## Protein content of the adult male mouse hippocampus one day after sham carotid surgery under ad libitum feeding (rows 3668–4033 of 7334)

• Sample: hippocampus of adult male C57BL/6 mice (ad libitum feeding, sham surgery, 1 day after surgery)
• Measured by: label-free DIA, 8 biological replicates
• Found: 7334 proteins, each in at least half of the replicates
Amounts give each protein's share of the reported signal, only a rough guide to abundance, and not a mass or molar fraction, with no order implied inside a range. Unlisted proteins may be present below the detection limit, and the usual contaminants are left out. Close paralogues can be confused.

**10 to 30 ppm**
• ATP-binding cassette sub-family A member 7 (Abca7)
• ATP-binding cassette sub-family F member 3 (Abcf3)
• Ankyrin repeat- and BTB/POZ domain-containing protein 3 (Abtb3)
• Double-stranded RNA-specific adenosine deaminase (Adar)
• Adenylate cyclase type 2 (Adcy2)
• Adhesion G protein-coupled receptor A1 (Adgra1)
• Adhesion G protein-coupled receptor B3 (Adgrb3)
• Adhesion G-protein coupled receptor G1 (Adgrg1)
• Adhesion G protein-coupled receptor L2 (Adgrl2)
• Hydroxyacid-oxoacid transhydrogenase, mitochondrial (Adhfe1)
• ADP-dependent glucokinase (Adpgk)
• Alkyldihydroxyacetonephosphate synthase, peroxisomal (Agps)
• A-kinase anchor protein 1, mitochondrial (Akap1)
• Dolichyl-phosphate beta-glucosyltransferase (Alg5)
• Alpha-methylacyl-CoA racemase (Amacr)
• E3 ubiquitin-protein ligase AMFR (Amfr)
• Ankyrin repeat and MYND domain-containing protein 2 (Ankmy2)
• Serine/threonine-protein phosphatase 6 regulatory ankyrin repeat subunit A (Ankrd28)
• Aminopeptidase N (Anpep)
• Amyloid-beta A4 precursor protein-binding family A member 1 (Apba1)
• ADP-ribosylation factor 2 (Arf2)
• Arfaptin-1 (Arfip1)
• Rho guanine nucleotide exchange factor 1 (Arhgef1)
• Rho guanine nucleotide exchange factor 4 (Arhgef4)
• ADP-ribosylation factor-like protein 6-interacting protein 1 (Arl6ip1)
• Arylsulfatase A (Arsa)
• Arsenite methyltransferase (As3mt)
• Ankyrin repeat and SOCS box protein 6 (Asb6)
• Aspartyl/asparaginyl beta-hydroxylase (Asph)
• Aspartate beta-hydroxylase domain-containing protein 2 (Asphd2)
• Sodium/potassium-transporting ATPase subunit alpha-4 (Atp1a4)
• Renin receptor (Atp6ap2)
• Bcl2-associated agonist of cell death (Bad)
• Basal cell adhesion molecule (Bcam)
• Breast cancer anti-estrogen resistance protein 1 (Bcar1)
• Pre-mRNA-splicing factor SPF27 (Bcas2)
• B-cell lymphoma/leukemia 11B (Bcl11b)
• Bcl-2-like protein 2 (Bcl2l2)
• Dual E2 ubiquitin-conjugating enzyme/E3 ubiquitin-protein ligase BIRC6 (Birc6)
• Bridge-like lipid transfer protein family member 3B (Bltp3b)
• bMERB domain-containing protein 1 (Bmerb1)
• Golgi-resident adenosine 3',5'-bisphosphate 3'-phosphatase (Bpnt2)
• BSD domain-containing protein 1 (Bsdc1)
• Complement C1q tumor necrosis factor-related protein 4 (C1qtnf4)
• Probable cysteine--tRNA ligase, mitochondrial (Cars2)
• Voltage-dependent calcium channel beta subunit-associated regulatory protein (Cbarp)
• E3 ubiquitin-protein ligase CBL-B (Cblb)
• Cerebellin-1 (Cbln1)
• Chromobox protein homolog 5 (Cbx5)
• Copper chaperone for superoxide dismutase (Ccs)
• T-complex protein 1 subunit zeta-2 (Cct6b)
• CD99 antigen-like protein 2 (Cd99l2)
• Cyclin-dependent kinase 18 (Cdk18)
• CDKN2A-interacting protein (Cdkn2aip)
• Cilia- and flagella-associated protein 418 (Cfap418)
• Charged multivesicular body protein 6 (Chmp6)
• Muscarinic acetylcholine receptor M4 (Chrm4)
• Protein capicua homolog (Cic)
• ATP-dependent clpX-like chaperone, mitochondrial (Clpx)
• Clavesin-2 (Clvs2)
• COX assembly mitochondrial protein homolog (Cmc1)
• Metal transporter CNNM1 (Cnnm1)
• CCR4-NOT transcription complex subunit 11 (Cnot11)
• CCR4-NOT transcription complex subunit 9 (Cnot9)
• Contactin-associated protein-like 4 (Cntnap4)
• Collagen alpha-2(IV) chain (Col4a2)
• COMM domain-containing protein 10 (Commd10)
• COMM domain-containing protein 3 (Commd3)
• COMM domain-containing protein 5 (Commd5)
• Ceruloplasmin (Cp)
• Copine-8 (Cpne8)
• Cleavage and polyadenylation specificity factor subunit 1 (Cpsf1)
• Ceramide-1-phosphate transfer protein (Cptp)
• Corticotropin-releasing factor-binding protein (Crhbp)
• Cold shock domain-containing protein C2 (Csdc2)
• Casein kinase I isoform gamma-1 (Csnk1g1)
• C-terminal-binding protein 2 (Ctbp2)
• Beta-catenin-like protein 1 (Ctnnbl1)
• Cathepsin F (Ctsf)
• CUE domain-containing protein 2 (Cuedc2)
• Copper homeostasis protein cutC homolog (Cutc)
• Lanosterol 14-alpha demethylase (Cyp51a1)
• Cytohesin-3 (Cyth3)
• Dolichyl-diphosphooligosaccharide--protein glycosyltransferase subunit DAD1 (Dad1)
• Aspartate--tRNA ligase, mitochondrial (Dars2)
• DENN domain-containing protein 10 (Dennd10)
• GATOR1 complex protein DEPDC5 (Depdc5)
• Desmin (Des)
• Trans-1,2-dihydrobenzene-1,2-diol dehydrogenase (Dhdh)
• Dehydrogenase/reductase SDR family member 13 (Dhrs13)
• ATP-dependent RNA helicase DHX29 (Dhx29)
• DnaJ homolog subfamily C member 3 (Dnajc3)
• Double C2-like domain-containing protein alpha (Doc2a)
• Protein DOP1B (Dop1b)
• Dual specificity phosphatase 28 (Dusp28)
• Dual specificity tyrosine-phosphorylation-regulated kinase 1A (Dyrk1a)
• Double zinc ribbon and ankyrin repeat-containing protein 1 (Dzank1)
• Evolutionarily conserved signaling intermediate in Toll pathway, mitochondrial (Ecsit)
• Selenocysteine-specific elongation factor (Eefsec)
• Ephrin-B1 (Efnb1)
• Epidermal growth factor receptor (Egfr)
• EH domain-binding protein 1 (Ehbp1)
• EH domain-containing protein 2 (Ehd2)
• Translation initiation factor eIF2B subunit alpha (Eif2b1)
• Eukaryotic translation initiation factor 4E type 2 (Eif4e2)
• Engulfment and cell motility protein 1 (Elmo1)
• Elongator complex protein 4 (Elp4)
• ER membrane protein complex subunit 8 (Emc8)
• Autotaxin (Enpp2)
• Ectonucleoside triphosphate diphosphohydrolase 1 (Entpd1)
• Ectopic P granules protein 5 homolog (Epg5)
• Ephrin type-A receptor 6 (Epha6)
• Ena/VASP-like protein (Evl)
• Constitutive coactivator of peroxisome proliferator-activated receptor gamma (Fam120b)
• Protein FAM91A1 (Fam91a1)
• F-box only protein 21 (Fbxo21)
• FHF complex subunit HOOK interacting protein 2A (Fhip2a)
• Fibrinogen C domain-containing protein 1 (Fibcd1)
• Fragile X messenger ribonucleoprotein 1 (Fmr1)
• Protein farnesyltransferase/geranylgeranyltransferase type-1 subunit alpha (Fnta)
• FRY like transcription coactivator (Fryl)
• Alpha-ketoglutarate-dependent dioxygenase FTO (Fto)
• Tissue alpha-L-fucosidase (Fuca1)
• Fucose mutarotase (Fuom)
• Gamma-aminobutyric acid receptor-associated protein (Gabarap)
• UDP-glucose 4-epimerase (Gale)
• GRB2-associated and regulator of MAPK protein 2 (Garem2)
• Lysosomal acid glucosylceramidase (Gba1)
• Guided entry of tail-anchored proteins factor 1 (Get1)
• PDZ domain-containing protein GIPC1 (Gipc1)
• Cytokine-like nuclear factor N-PAC (Glyr1)
• Ganglioside GM2 activator (Gm2a)
• Guanine nucleotide-binding protein subunit beta-4 (Gnb4)
• Vesicle transport protein GOT1B (Golt1b)
• Golgi-associated PDZ and coiled-coil motif-containing protein (Gopc)
• GPI-anchor transamidase component GPAA1 (Gpaa1)
• Glypican-5 (Gpc5)
• G protein-regulated inducer of neurite outgrowth 3 (Gprin3)
• Glutamate receptor ionotropic, kainate 3 (Grik3)
• G protein-coupled receptor kinase 3 (Grk3)
• G protein-coupled receptor kinase 6 (Grk6)
• Gasdermin-E (Gsdme)
• Eukaryotic peptide chain release factor GTP-binding subunit ERF3B (Gspt2)
• Intracellular hyaluronan-binding protein 4 (Habp4)
• E3 ubiquitin-protein ligase HACE1 (Hace1)
• Histone deacetylase 4 (Hdac4)
• Histone deacetylase 5 (Hdac5)
• HECT and RLD domain containing E3 ubiquitin protein ligase family member 1 (Herc1)
• High mobility group protein B3 (Hmgb3)
• Haptoglobin (Hp)
• Immunoglobulin heavy constant gamma 2B (Ighg2b)
• Protein Red (Ik)
• Phosphatidylinositide phosphatase SAC2 (Inpp5f)
• Ras GTPase-activating-like protein IQGAP1 (Iqgap1)
• Protein jagunal homolog 1 (Jagn1)
• Junctional adhesion molecule C (Jam3)
• Junction-mediating and -regulatory protein (Jmy)
• E3 ubiquitin-protein ligase KCMF1 (Kcmf1)
• Potassium voltage-gated channel subfamily A member 3 (Kcna3)
• Potassium voltage-gated channel subfamily B member 2 (Kcnb2)
• A-type potassium channel modulatory protein KCNIP2 (Kcnip2)
• G protein-activated inward rectifier potassium channel 2 (Kcnj6)
• BTB/POZ domain-containing protein KCTD8 (Kctd8)
• Lysine-specific demethylase 3B (Kdm3b)
• Kelch-like protein 26 (Klhl26)
• Kinectin (Ktn1)
• Laminin subunit alpha-2 (Lama2)
• Lysosome-associated membrane glycoprotein 1 (Lamp1)
• Xylosyl- and glucuronyltransferase LARGE1 (Large1)
• Protein LBH (Lbh)
• Phospholysine phosphohistidine inorganic pyrophosphate phosphatase (Lhpp)
• LIM and senescent cell antigen-like-containing domain protein 1 (Lims1)
• LIM domain only 7 (Lmo7)
• Lysophosphatidylcholine acyltransferase 1 (Lpcat1)
• Lysophospholipid acyltransferase 5 (Lpcat3)
• Leucine-rich repeat and fibronectin type-III domain-containing protein 2 (Lrfn2)
• Leucine-rich repeat and fibronectin type-III domain-containing protein 4 (Lrfn4)
• Leucine-rich repeat and fibronectin type-III domain-containing protein 5 (Lrfn5)
• Low-density lipoprotein receptor-related protein 1B (Lrp1b)
• Gm88 protein (Lrrc73)
• Leucine-rich repeat transmembrane neuronal protein 2 (Lrrtm2)
• E3 ubiquitin-protein ligase LRSAM1 (Lrsam1)
• U6 snRNA-associated Sm-like protein LSm7 (Lsm7)
• Leucine zipper protein 1 (Luzp1)
• Lymphocyte antigen 6H (Ly6h)
• Ly6/PLAUR domain-containing protein 1 (Lypd1)
• m-AAA protease-interacting protein 1, mitochondrial (Maip1)
• Dual specificity mitogen-activated protein kinase kinase 7 (Map2k7)
• Mitogen-activated protein kinase kinase kinase kinase 3 (Map4k3)
• Mitogen-activated protein kinase kinase kinase kinase 4 (Map4k4)
• Microtubule-associated protein 9 (Map9)
• Methionine--tRNA ligase, mitochondrial (Mars2)
• Microtubule-associated serine/threonine-protein kinase 1 (Mast1)
• Megakaryocyte-associated tyrosine-protein kinase (Matk)
• Membrane-bound glycerophospholipid O-acyltransferase 2 (Mboat2)
• eEF1A lysine and N-terminal methyltransferase (Mettl13)
• Lactadherin (Mfge8)
• Major facilitator superfamily domain-containing protein 6 (Mfsd6)
• Ubiquitin carboxyl-terminal hydrolase MINDY-1 (Mindy1)
• Multiple inositol polyphosphate phosphatase 1 (Minpp1)
• Mitochondrial intermediate peptidase (Mipep)
• Malonyl-CoA decarboxylase, mitochondrial (Mlycd)
• MOB kinase activator 2 (Mob2)
• Myosin phosphatase Rho-interacting protein (Mprip)
• Maestro heat-like repeat-containing protein family member 1 (Mroh1)
• Large ribosomal subunit protein uL13m (Mrpl13)
• Large ribosomal subunit protein mL39 (Mrpl39)
• Large ribosomal subunit protein mL45 (Mrpl45)
• Large ribosomal subunit protein mL55 (Mrpl55)
• Small ribosomal subunit protein uS10m (Mrps10)
• Small ribosomal subunit protein bS16m (Mrps16)
• Small ribosomal subunit protein mS22 (Mrps22)
• Myotubularin-related protein 12 (Mtmr12)
• Exosome RNA helicase MTR4 (Mtrex)
• Multivesicular body subunit 12B (Mvb12b)
• Major vault protein (Mvp)
• Myosin light chain 6B (Myl6b)
• N-alpha-acetyltransferase 50 (Naa50)
• NAC-alpha domain-containing protein 1 (Nacad)
• Nuclear receptor coactivator 1 (Ncoa1)
• Serine/threonine-protein kinase Nek7 (Nek7)
• Neuropilin and tolloid-like protein 2 (Neto2)
• NHL repeat-containing protein 2 (Nhlrc2)
• H/ACA ribonucleoprotein complex subunit 2 (Nhp2)
• Nidogen-2 (Nid2)
• NLR family member X1 (Nlrx1)
• Neural proliferation differentiation and control protein 1 (Npdc1)
• NAD(P)H dehydrogenase [quinone] 1 (Nqo1)
• Nuclear receptor-binding protein (Nrbp1)
• Nuclear receptor-interacting protein 3 (Nrip3)
• Neuritin (Nrn1)
• Cytosolic 5'-nucleotidase 3A (Nt5c3a)
• N-terminal Xaa-Pro-Lys N-methyltransferase 1 (Ntmt1)
• Cytosolic Fe-S cluster assembly factor NUBP2 (Nubp2)
• Nuclear mitotic apparatus protein 1 (Numa1)
• Nuclear pore complex protein Nup155 (Nup155)
• Nuclear pore complex protein Nup160 (Nup160)
• Nuclear pore membrane glycoprotein 210 (Nup210)
• Nucleoporin NUP35 (Nup35)
• Nuclear pore glycoprotein p62 (Nup62)
• Nuclear RNA export factor 1 (Nxf1)
• Deubiquitinase OTUD6B (Otud6b)
• Oxidoreductase NAD-binding domain-containing protein 1 (Oxnad1)
• Protein PALS1 (Pals1)
• Mitochondrial import inner membrane translocase subunit TIM16 (Pam16)
• Probable proline--tRNA ligase, mitochondrial (Pars2)
• Protocadherin 10 (Pcdh10)
• Protein-L-isoaspartate O-methyltransferase domain-containing protein 1 (Pcmtd1)
• Programmed cell death protein 4 (Pdcd4)
• cAMP and cAMP-inhibited cGMP 3',5'-cyclic phosphodiesterase 10A (Pde10a)
• Phosphodiesterase (Pde4b)
• 3',5'-cyclic-AMP phosphodiesterase 4D (Pde4d)
• High affinity cAMP-specific and IBMX-insensitive 3',5'-cyclic phosphodiesterase 8A (Pde8a)
• Peroxisomal membrane protein 11B (Pex11b)
• Phosphopentomutase (Pgm2)
• Phagosome assembly factor 1 (Phaf1)
• Phosphorylase b kinase regulatory subunit alpha, skeletal muscle isoform (Phka1)
• Phosphorylase b kinase regulatory subunit beta (Phkb)
• GPI-anchor transamidase component PIGT (Pigt)
• Phosphatidylinositol 3-kinase regulatory subunit alpha (Pik3r1)
• Phosphatidylinositol 3-kinase regulatory subunit beta (Pik3r2)
• 1-phosphatidylinositol 3-phosphate 5-kinase (Pikfyve)
• Membrane-associated phosphatidylinositol transfer protein 3 (Pitpnm3)
• 85/88 kDa calcium-independent phospholipase A2 (Pla2g6)
• Phospholipase A and acyltransferase 3 (Plaat3)
• Plastin-1 (Pls1)
• Plexin-A2 (Plxna2)
• Phosphomannomutase 2 (Pmm2)
• Phosphomevalonate kinase (Pmvk)
• Paraneoplastic antigen-like protein 8A (Pnma8a)
• Pyridoxine-5'-phosphate oxidase (Pnpo)
• Protein-serine O-palmitoleoyltransferase porcupine (Porcn)
• Amidophosphoribosyltransferase (Ppat)
• Protoporphyrinogen oxidase (Ppox)
• Protein phosphatase 1 regulatory subunit 16A (Ppp1r16a)
• 5'-AMP-activated protein kinase subunit beta-2 (Prkab2)
• Interferon-inducible double-stranded RNA-dependent protein kinase activator A (Prkra)
• Proline rich 36 (Prr36)
• Proteasome assembly chaperone 1 (Psmg1)
• Protein tyrosine phosphatase type IVA 1 (Ptp4a1)
• Tyrosine-protein phosphatase non-receptor type 1 (Ptpn1)
• Uncharacterized protein KIAA0930 homolog (Q3UE31)
• Rab-3A-interacting protein (Rab3ip)
• Rab9 effector protein with kelch motifs (Rabepk)
• Rap guanine nucleotide exchange factor (GEF) 1 (Rapgef1)
• RAS protein activator like 2 (Rasal2)
• RNA-binding protein 12 (Rbm12)
• Splicing factor 45 (Rbm17)
• RNA binding motif protein, X-linked-like-1 (Rbmxl1)
• Rabenosyn-5 (Rbsn)
• Rho-related GTP-binding protein RhoC (Rhoc)
• Rho-related GTP-binding protein RhoF (Rhof)
• E3 ubiquitin-protein ligase RNF123 (Rnf123)
• Ribosome-binding protein 1 (Rrbp1)
• Reticulon-4 receptor (Rtn4r)
• RUN and FYVE domain-containing protein 2 (Rufy2)
• Sec1 family domain-containing protein 2 (Scfd2)
• Scrapie-responsive protein 1 (Scrg1)
• Protein scribble homolog (Scrib)
• N-terminal kinase-like protein (Scyl1)
• Protein transport protein Sec16A (Sec16a)
• Thioredoxin reductase-like selenoprotein T (Selenot)
• Semaphorin-4D (Sema4d)
• Selenide, water dikinase 2 (Sephs2)
• Serine incorporator 5 (Serinc5)
• Neuroserpin (Serpini1)
• Urea transporter 1 (Slc14a1)
• Sodium-dependent phosphate transporter 1 (Slc20a1)
• Sodium-dependent serotonin transporter (Slc6a4)
• Structural maintenance of chromosomes protein 3 (Smc3)
• Guanine nucleotide exchange protein SMCR8 (Smcr8)
• Sorting nexin-16 (Snx16)
• VPS10 domain-containing receptor SorCS3 (Sorcs3)
• Sortilin-related receptor (Sorl1)
• Sperm-associated antigen 7 (Spag7)
• Spartin (Spart)
• Testican-2 (Spock2)
• Serine/arginine-rich splicing factor 4 (Srsf4)
• FACT complex subunit SSRP1 (Ssrp1)
• Serine/threonine-protein kinase 38-like (Stk38l)
• Sulfite oxidase, mitochondrial (Suox)
• Transmembrane anterior posterior transformation protein 1 (Tapt1)
• TBC1 domain family member 13 (Tbc1d13)
• TBC1 domain family member 15 (Tbc1d15)
• Tubulin-specific chaperone A (Tbca)
• TBC domain-containing protein kinase-like protein (Tbck)
• Testis-expressed protein 2 (Tex2)
• Thymocyte nuclear protein 1 (Thyn1)
• Cytotoxic granule associated RNA binding protein TIA1 (Tia1)
• Mitochondrial import inner membrane translocase subunit Tim17-B (Timm17b)
• Transmembrane and coiled-coil domains protein 2 (Tmcc2)
• DGAT1/2-independent enzyme synthesizing storage lipids (Tmem68)
• Transmembrane protein 94 (Tmem94)
• Tropomodulin-1 (Tmod1)
• Tumor necrosis factor receptor superfamily member 21 (Tnfrsf21)
• Transportin-1 (Tnpo1)
• Tensin-3 (Tns3)
• Mitochondrial import receptor subunit TOM20 homolog (Tomm20)
• Tropomyosin beta chain (Tpm2)
• Trafficking protein particle complex subunit 13 (Trappc13)
• E3 ubiquitin-protein ligase TRIP12 (Trip12)
• TSC22 domain family protein 1 (Tsc22d1)
• Tyrosine-protein kinase receptor TYRO3 (Tyro3)
• UDP-N-acetylhexosamine pyrophosphorylase (Uap1)
• Ubiquitin-like modifier-activating enzyme 1 Y (Uba1y)
• Ubiquitin-associated protein 1 (Ubap1)
• Ubiquitin-protein ligase E3B (Ube3b)
• Ubiquilin-4 (Ubqln4)
• Nucleolar transcription factor 1 (Ubtf)
• Uridine-cytidine kinase-like 1 (Uckl1)
• Ubiquitin carboxyl-terminal hydrolase 32 (Usp32)
• Ubiquitin carboxyl-terminal hydrolase 4 (Usp4)
• Vesicle-associated membrane protein 3 (Vamp3)
• Vesicle-associated membrane protein 4 (Vamp4)
• Valine--tRNA ligase, mitochondrial (Vars2)
• Vacuole membrane protein 1 (Vmp1)
• Vacuolar protein sorting 13D (Vps13d)
• WASH complex subunit 3 (Washc3)
• WD repeat-containing protein 11 (Wdr11)
• WD repeat-containing protein 41 (Wdr41)
• XK-related protein 4 (Xkr4)
• Tyrosine-protein kinase Yes (Yes1)
• Protein YIF1B (Yif1b)
• Zinc finger MYND domain-containing protein 11 (Zmynd11)
• Protein zyg-11 homolog B (Zyg11b)
• Zinc finger ZZ-type and EF-hand domain-containing protein 1 (Zzef1)